**Homo sapiens ZNF687, Zinc finger protein 687 (entries 1 to 230 of 461)**

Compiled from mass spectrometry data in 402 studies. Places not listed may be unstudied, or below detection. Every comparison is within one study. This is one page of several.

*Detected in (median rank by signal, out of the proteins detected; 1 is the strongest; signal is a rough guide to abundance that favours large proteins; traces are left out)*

- D283 Med cells — #740 of 9600 (1 study)
- Hep3B2.1-7 cells — #1300 of 6600 (1 study)
- iPSC-derived retinal pigment epithelium — #1500 of 7600 (1 study)
- cancer cell lines — #1500 of 7300 (1 study)
- NCI-H929 cells — #1700 of 8500 (1 study)
- HCCLM3 cells — #1500 of 5800 (1 study)
- Flp-In T-REx 293 cells — #1900 of 8300 (1 study)
- SNU-423 cells — #1800 of 6600 (1 study)
- JJN-3 cells — #2100 of 8400 (1 study)
- pancreatic cancer cells — #2000 of 6300 (3 studies, 1500 to 2800)
- BT-20 cells — #2200 of 8100 (1 study)
- embryoid bodies — #2100 of 7200 (1 study)
- MelJuSo cells — #2100 of 6700 (1 study)
- LS180 cells — #2900 of 11000 (1 study)
- iPSC-derived dopaminergic neurons — #2600 of 8800 (1 study)
- gastric cancer cell lines — #2500 of 7500 (1 study)
- iPSC-derived neuronal cells — #2500 of 7600 (1 study)
- DKFZ-BT40 cells — #2200 of 5600 (1 study)
- MD55A3 cells — #2500 of 7700 (1 study)
- DKFZ-BT66 cells — #2200 of 5700 (1 study)
- iPSC-derived cardiomyocytes — #2700 of 8600 (2 studies)
- 1321N1 cells — #3100 of 11000 (1 study)
- Merkel cell carcinoma xenograft tumor (Homo sapiens with Mus musculus) — #3100 of 11000 (1 study)
- embryonic stem cells — #2600 of 7100 (6 studies, 1800 to 3500)
- VL-17A cells — #2400 of 6100 (1 study)
- T-REx-293 cells — #2900 of 8900 (1 study)
- urothelial cells (Homo sapiens with BK polyomavirus) — #2700 of 7500 (1 study)
- HEK293 Flp-In cells — #2900 of 8400 (1 study)
- KBM-7 cells — #2700 of 7500 (1 study)
- tumor — #2500 of 6200 (1 study)
- urothelial cells — #2800 of 7500 (1 study)
- K029A cells — #2600 of 6600 (1 study)
- renal proximal tubular epithelial cells — #2800 of 7500 (1 study)
- induced pluripotent stem cells — #2900 of 7700 (14 studies, middle half 2500 to 3800)
- Huh7 cells (Homo sapiens with Severe acute respiratory syndrome coronavirus 2) — #2500 of 5900 (2 studies, 2300 to 2700)
- MCF-7 cells — #2700 of 7000 (14 studies, middle half 2400 to 3000)
- THP-1 macrophages — #2800 of 7100 (1 study)
- HaCaT cells (Homo sapiens with Human alphaherpesvirus 1) — #2700 of 6600 (1 study)
- KM12L4a cells — #2500 of 5600 (1 study)
- prostate tumor orthograft (Homo sapiens with Mus musculus) — #1900 of 3100 (1 study)
- renal proximal tubular epithelial cells (Homo sapiens with BK polyomavirus) — #2900 of 7500 (1 study)
- N/TERT-1 keratinocytes — #2800 of 6900 (1 study)
- NALM-6 cells — #3100 of 8100 (1 study)
- OV231 cells — #2900 of 7200 (1 study)
- CD34+ hematopoietic stem/progenitor cells — #2800 of 7000 (1 study)
- 293T cells (Homo sapiens with Severe acute respiratory syndrome coronavirus 2) — #3100 of 7600 (1 study)
- iPS cells — #2300 of 4300 (3 studies, 2300 to 4200)
- OCI-Ly1 cells — #3200 of 7900 (1 study)
- 293T cells — #3100 of 7600 (1 study)
- MDA-MB-468 cells — #3400 of 8800 (2 studies, 3000 to 3700)
- iPSC-derived neurons — #3300 of 8100 (3 studies, 2900 to 5500)
- articular chondrocytes — #3100 of 7200 (1 study)
- CD4+ T cells — #3200 of 7700 (2 studies, 2400 to 4100)
- A549 cells (Homo sapiens with Influenza A virus) — #3400 of 8600 (1 study)
- SCC13 cells — #2400 of 4400 (1 study)
- OPM-2 cells — #3400 of 8100 (1 study)
- TEX cells — #3100 of 6800 (1 study)
- Huh7 cells (Homo sapiens with MERS coronavirus) — #3100 of 6900 (1 study)
- monocyte-derived mature dendritic cells (Homo sapiens with Human alphaherpesvirus 1) — #2300 of 3900 (1 study)
- iPSC-derived neural cells — #3400 of 8300 (1 study)
- A2780 cells — #3300 of 7600 (2 studies, 2900 to 3700)
- NB1 cells — #3500 of 8300 (2 studies, 3200 to 3700)
- TT cells — #3400 of 8100 (1 study)
- SK-N-SH cells (Homo sapiens with Severe acute respiratory syndrome coronavirus 2) — #2600 of 4600 (1 study)
- kidney tubular epithelial cells — #3700 of 9200 (1 study)
- Huh7 cells — #3300 of 7400 (5 studies, 2700 to 4900)
- LM2 cells — #3300 of 7400 (1 study)
- neural progenitor cells — #3400 of 7500 (2 studies, 2500 to 4200)
- OVCAR-3 cells — #3600 of 8700 (2 studies, 3000 to 4200)
- UPMD2 cells — #2200 of 3200 (1 study)
- SaOS-2 cells — #3300 of 7000 (1 study)
- kidney organoids — #2600 of 4200 (1 study)
- iPSC-derived cardiac cells — #3300 of 6800 (1 study)
- SK-MEL-28 cells — #4100 of 11000 (1 study)
- OCI-AML3 cells — #2600 of 4300 (1 study)
- KCNR cells — #3700 of 8700 (1 study)
- Panc 10.05 cells — #2900 of 5500 (1 study)
- LNCaP AI cells — #3300 of 6700 (1 study)
- MCF10A cells — #3400 of 7200 (3 studies, 3400 to 4500)
- THP-1 macrophages (Homo sapiens with Vaccinia virus) — #3400 of 7200 (1 study)
- AML cells — #3000 of 5700 (1 study)
- 451Lu cells — #2500 of 4000 (1 study)
- MIA PaCa-2 cells — #3300 of 6800 (5 studies, 2100 to 3800)
- HT-1080 cells — #3700 of 8500 (2 studies, 3200 to 4200)
- induced neurons — #3600 of 7800 (2 studies, 2000 to 5100)
- LP-1 cells — #3600 of 8100 (1 study)
- PSN1 cells — #3800 of 8900 (1 study)
- HMC3 cells — #3600 of 8100 (2 studies, 3600 to 3700)
- AC16 cells (Homo sapiens with Severe acute respiratory syndrome coronavirus 2) — #2700 of 4400 (1 study)
- Mast97 cells — #3800 of 8700 (1 study)
- KMS-34 cells — #2800 of 4700 (1 study)
- colorectal cancer organoids — #3200 of 6200 (1 study)
- MAST109 cells — #3800 of 8700 (1 study)
- HEK293T cells — #3400 of 6700 (18 studies, middle half 3000 to 4000)
- HepG2 cells — #3700 of 7800 (10 studies, middle half 2700 to 3900)
- RD cells — #3700 of 7700 (2 studies, 2700 to 4600)
- H9 embryonic stem cells — #2800 of 4600 (1 study)
- T-ALL cells — #3600 of 7500 (1 study)
- A431 cells — #3700 of 8000 (2 studies, 2200 to 5200)
- MCF7 and T47D cells — #3600 of 7400 (1 study)
- NT2-D1 cells — #2900 of 4800 (1 study)
- JeKo-1 cells — #3100 of 5500 (1 study)
- pluripotent stem cells — #3200 of 5600 (1 study)
- SK-N-BE(2) cells — #3400 of 6600 (2 studies, 3100 to 3800)
- AsPC-1 cells — #3500 of 6700 (1 study)
- foreskin fibroblasts — #3600 of 7200 (1 study)
- Huh7 cells (Homo sapiens with SARS coronavirus) — #3400 of 6500 (1 study)
- K562 cells — #3600 of 7100 (11 studies, middle half 3100 to 4000)
- ovarian tumor — #3900 of 8100 (2 studies, 3200 to 4500)
- mesenchymal stem cells — #3600 of 6900 (2 studies, 3200 to 4000)
- skin tumor — #3500 of 6500 (1 study)
- HK-2 cells (Homo sapiens with Severe acute respiratory syndrome coronavirus 2) — #2900 of 4300 (1 study)
- retinal pigment epithelium — #3700 of 7100 (1 study)
- SH-SY5Y cells — #3800 of 7500 (11 studies, middle half 3600 to 4200)
- MM.1S cells — #3700 of 7000 (3 studies, 2900 to 3700)
- HT-29 cells — #3800 of 7500 (5 studies, 2400 to 4500)
- Caco-2 cells (Homo sapiens with Severe acute respiratory syndrome coronavirus 2) — #3500 of 6300 (2 studies, 2900 to 4100)
- medulloblastoma — #3900 of 7700 (2 studies, 3300 to 4400)
- HL-60 cells — #3000 of 4600 (2 studies, 2600 to 3400)
- lymphoma cell lines — #4300 of 9100 (1 study)
- mammary xenograft tumor (Homo sapiens with Mus musculus) — #4000 of 8100 (1 study)
- Ishikawa cells — #3700 of 6800 (1 study)
- OECM-1 cells — #3700 of 6700 (1 study)
- THP-1 cells — #3500 of 6000 (9 studies, middle half 3000 to 3700)
- SW620 cells — #3800 of 7200 (2 studies, 3200 to 4400)
- EA.hy926 cells — #4000 of 7900 (2 studies, 3900 to 4100)
- SU.86.86 cells — #4000 of 7900 (1 study)
- OV81.2 cells — #3800 of 7200 (1 study)
- naive pluripotent stem cells — #3000 of 4300 (1 study)
- trophectoderm-like cells — #4200 of 8600 (1 study)
- granulosa cells — #3500 of 5700 (1 study)
- Caco-2 cells — #3800 of 6800 (3 studies, 3500 to 4100)
- Calu-3 cells — #3900 of 7400 (1 study)
- ARPE-19 cells — #4200 of 8300 (1 study)
- HEK293 cells — #3900 of 7100 (25 studies, middle half 3300 to 4600)
- SEM cells — #4200 of 8100 (1 study)
- NCI-H660 cells — #4500 of 9500 (1 study)
- TIG-3 cells — #3800 of 6700 (1 study)
- fibroblasts (Homo sapiens with Human betaherpesvirus 5) — #3900 of 6900 (1 study)
- valve interstitial cells — #4100 of 7600 (1 study)
- hESC-derived organoids — #4000 of 7200 (1 study)
- cultured breast cell line — #3900 of 6900 (1 study)
- Ewing sarcoma cells — #4000 of 7300 (1 study)
- LM3 cells — #3400 of 5300 (1 study)
- HFFF-TERT fibroblasts (Homo sapiens with Human betaherpesvirus 5) — #3900 of 7000 (2 studies, 2900 to 5000)
- cultured cancer cells — #4300 of 8300 (1 study)
- T47D cells — #3600 of 5800 (2 studies, 3300 to 3800)
- A375 cells — #3900 of 6800 (7 studies, 2700 to 4200)
- MDA-MB-231 cells — #4200 of 7700 (7 studies, 3100 to 6100)
- MFM223 and MDA-MB-231 cells — #4000 of 6900 (1 study)
- RC-K8 cells — #4200 of 7800 (1 study)
- A375R cells — #3600 of 5600 (1 study)
- SW1463 cells — #4400 of 8600 (1 study)
- colon organoids — #4200 of 7500 (1 study)
- proximal tubular epithelial cells — #3800 of 6400 (1 study)
- PNT1A cells — #3500 of 5300 (1 study)
- HAP1 cells — #4100 of 7100 (7 studies, 3100 to 5700)
- fibroblasts (Homo sapiens with Murine respirovirus) — #4100 of 7300 (1 study)
- osteosarcoma cells — #4100 of 7100 (1 study)
- U2OS cells — #4200 of 7700 (4 studies, 2900 to 5800)
- SKOV3-IP1 cells — #3900 of 6300 (1 study)
- COR-L24 cells — #4500 of 8500 (1 study)
- HFFF-TERT fibroblasts (Homo sapiens with human cytomegalovirus) — #3700 of 5800 (1 study)
- giant cell tumor of bone cells — #4100 of 7000 (1 study)
- stem cell-derived cerebral organoids — #3700 of 5600 (1 study)
- PANC-1 cells — #4400 of 7800 (3 studies, 2800 to 5200)
- medulloblastoma tumor — #4500 of 8300 (1 study)
- SK-N-BE(2) cells (Homo sapiens with Human alphaherpesvirus 3) — #3700 of 5600 (1 study)
- HaCaT cells — #4600 of 8400 (3 studies, 2700 to 4900)
- lung — #5000 of 9800 (2 studies, 4800 to 5200)
- HUVEC — #4700 of 8500 (3 studies, 3800 to 5800)
- SW1990 cells — #4200 of 7000 (1 study)
- A-498 cells — #4400 of 7400 (1 study)
- hTERT RPE-1 cells — #4500 of 7800 (2 studies, 4000 to 4900)
- Jurkat cells — #4500 of 7700 (3 studies, 4500 to 5500)
- ovarian clear cell carcinoma cells — #4000 of 6100 (1 study)
- U937 cells — #4400 of 7300 (1 study)
- neural stem cells — #4700 of 8400 (2 studies, 4400 to 5000)
- MEL202 R625G-DEG cells — #4600 of 7900 (1 study)
- peripheral blood leukemia cells — #3900 of 5600 (2 studies, 3800 to 3900)
- MV4-11 cells — #4700 of 8400 (2 studies, 4600 to 4800)
- HFFF2 cells (Homo sapiens with Human betaherpesvirus 5) — #4300 of 6800 (1 study)
- SK-MEL-2 cells — #4200 of 6600 (1 study)
- lentoid bodies — #4800 of 8700 (1 study)
- Calu-3 cells (Homo sapiens with Severe acute respiratory syndrome coronavirus 2) — #4500 of 7400 (2 studies, 4300 to 4600)
- cerebral organoids — #4100 of 6100 (3 studies, 2700 to 4100)
- LS1034 cells — #4600 of 7900 (1 study)
- DLD-1 cells — #4900 of 8900 (3 studies, 4200 to 5900)
- glioblastoma cells — #4800 of 8700 (2 studies, 2600 to 7100)
- HCT116 cells — #4300 of 6700 (9 studies, middle half 3700 to 4700)
- H460 cells — #4200 of 6500 (1 study)
- BT-549 cells — #4500 of 7200 (2 studies, 4000 to 5000)
- 22Rv1 cells — #4000 of 5900 (2 studies, 3400 to 4700)
- KYSE-270 cells — #4800 of 8300 (1 study)
- IMR-90 cells — #4600 of 7500 (1 study)
- SW480 cells — #4400 of 6900 (5 studies, 2800 to 5300)
- HFFF2 cells — #4300 of 6700 (1 study)
- KM12 cells — #4400 of 6700 (1 study)
- iPSC-derived astrocytes (Homo sapiens with JC polyomavirus) — #4600 of 7600 (1 study)
- NCI-H292 cells — #4100 of 6000 (1 study)
- RKO cells — #4600 of 7300 (3 studies, 4000 to 4700)
- BE(2)-C cells — #4600 of 7400 (1 study)
- NCI-H1568 cells — #4600 of 7200 (1 study)
- MOLT-4 cells — #4200 of 6100 (1 study)
- aortic endothelial cells — #5000 of 8600 (1 study)
- Flp-In 293 cells — #4800 of 7700 (1 study)
- iPSC-derived microglia — #4400 of 6500 (1 study)
- NCI-H1975 cells — #4800 of 7900 (1 study)
- SK-MEL-147 cells — #4900 of 8000 (1 study)
- GP2d cells — #4500 of 6700 (1 study)
- mobilized peripheral blood CD34+ cells — #5000 of 8300 (1 study)
- A549 cells — #4800 of 7700 (8 studies, middle half 3800 to 5100)
- GAMG cells — #4700 of 7400 (1 study)
- KM12SM cells — #4500 of 6700 (1 study)
- Ramos cells — #4500 of 6600 (1 study)
- VCaP cells — #4600 of 7100 (1 study)
- LPS141 cells — #4500 of 6600 (1 study)
- fibroblasts — #4700 of 7300 (3 studies, 4200 to 5300)
- choroid plexus organoids — #4400 of 6300 (1 study)
- WM239A cells — #4700 of 7200 (1 study)
- EBC-1 cells — #4700 of 7100 (1 study)
- H441 cells — #4900 of 7700 (2 studies, 4600 to 5200)
- brain endothelial cells — #5100 of 8500 (1 study)
- A549-hACE2 cells — #4600 of 6700 (1 study)
- kidney endothelial cells — #5200 of 8500 (1 study)
- lung endothelial cells — #5200 of 8500 (1 study)
- pancreatic tumor — #5100 of 8200 (2 studies, 5000 to 5300)
- cardiac endothelial cells — #5200 of 8400 (1 study)
- A549-hACE2 cells (Homo sapiens with Severe acute respiratory syndrome coronavirus 2) — #4700 of 6700 (1 study)
- bone marrow mesenchymal stem cells — #4800 of 7100 (1 study)